== LARS1 (Leucyl-tRNA synthetase), Sus scrofa [A0A5G2R6F2] ==

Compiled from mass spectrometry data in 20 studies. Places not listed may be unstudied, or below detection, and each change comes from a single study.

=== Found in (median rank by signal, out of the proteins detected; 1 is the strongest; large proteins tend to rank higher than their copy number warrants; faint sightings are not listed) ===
- anterior pituitary cells — #340 of 6400 (1 study)
- IPEC-J2 cells (Sus scrofa with Salmonella enterica) — #200 of 2100 (1 study)
- IPEC-J2 cells — #200 of 2000 (1 study)
- pancreatic ductal organoids — #520 of 8300 (1 study)
- skeletal muscle — #520 of 3000 (1 study)
- pancreas — #810 of 6500 (2 studies, 470 to 1100)
- endometrium — #800 of 5100 (1 study)
- caudate nucleus — #860 of 5100 (1 study)
- cerebral cortex — #960 of 4600 (1 study)
- granulosa cells — #810 of 3100 (1 study)
- jejunum (Sus scrofa domesticus with Porcine epidemic diarrhea virus) — #540 of 1300 (1 study)
- heart left ventricle — #1000 of 3500 (1 study)
- kidney — #980 of 3300 (1 study)
- jejunum — #630 of 1300 (1 study)
- liver — #1300 of 5600 (1 study)
- lung upper lobe — #980 of 2900 (1 study)
- lung lower lobe — #1000 of 3200 (1 study)
- airway leukocytes — #1100 of 2400 (1 study)
- lung — #1500 of 4200 (2 studies, 1100 to 1900)
- artery — #1100 of 2100 (1 study)
- breast — #1300 of 2200 (1 study)
- vocal fold — #1100 of 1600 (1 study)
- longissimus dorsi muscle — #2100 of 5100 (1 study)
- lung — #2700 of 4600 (1 study)